Title: Felis catus DYNC1LI2 – Dynein light intermediate chain

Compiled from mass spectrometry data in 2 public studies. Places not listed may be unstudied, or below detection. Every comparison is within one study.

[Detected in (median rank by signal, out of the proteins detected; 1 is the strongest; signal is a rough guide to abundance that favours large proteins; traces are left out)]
- brain; #700 of 1300 (1 study)
- renal cortex; #1300 of 2600 (1 study)
- renal medulla; #1400 of 2400 (1 study)